# Ncs1 Neuronal calcium sensor 1, Rattus norvegicus [P62168]

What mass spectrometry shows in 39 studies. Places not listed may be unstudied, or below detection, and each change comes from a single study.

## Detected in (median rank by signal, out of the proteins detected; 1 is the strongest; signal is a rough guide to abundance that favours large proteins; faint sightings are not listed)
cerebral cortex — #590 of 3900 (1 study)
medial prefrontal cortex — #780 of 4500 (1 study)
hippocampus — #840 of 4400 (9 studies, middle half 700 to 1200)
nucleus accumbens — #1200 of 5900 (2 studies, 680 to 1600)
frontal cortex — #1400 of 5800 (2 studies, 1300 to 1500)
neocortex — #1100 of 3300 (1 study)
cortical neurons — #1200 of 3300 (2 studies, 810 to 1700)
medial amygdala — #1500 of 4500 (1 study)
brain — #1200 of 3100 (6 studies, 650 to 1900)
lateral septum — #1400 of 3800 (1 study)
trigeminal ganglion — #1800 of 4800 (1 study)
spinal cord — #1900 of 5500 (4 studies, 800 to 3700)
bone marrow mesenchymal stromal cells — #2300 of 7300 (1 study)
primitive heart tube — #2300 of 7100 (1 study)
heart primordium — #3100 of 7200 (1 study)
neurointermediate lobe of pituitary — #3500 of 7400 (2 studies, 2900 to 4200)
cardiomyocytes — #3100 of 5500 (1 study)
cerebellum molecular layer — #3100 of 5100 (1 study)
heart — #4200 of 6700 (1 study)
INS-1E cells — #6100 of 10000 (1 study)

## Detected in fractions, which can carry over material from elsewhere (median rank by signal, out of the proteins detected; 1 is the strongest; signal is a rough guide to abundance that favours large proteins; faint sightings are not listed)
frontal cortex, synaptosomes — #1300 of 6700 (1 study)

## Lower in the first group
angiotumoroids of primary rat breast tumor cells co-cultured with adipose-derived microvascular fragments in low-attachment culture vs spheroids of primary rat breast tumor cells grown in low-attachment culture; angiotumoroid (tumor cells plus microvascular fragments) vs tumor cell spheroid: 1.9× (n=4)
membrane-enriched fraction of rat L6 myoblast cell line differentiated into myotubes; 7-day myotubes vs undifferentiated myoblasts: 1.4× (n=3)

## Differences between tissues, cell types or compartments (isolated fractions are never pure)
Rattus norvegicus brain; synaptic vesicle fraction vs synaptosome fraction: 2.7× lower (n=3)
Rattus norvegicus; brain vs liver: quantified only in brain (n=3)
Rattus norvegicus; liver vs brain: quantified only in brain (n=8, technical repeats)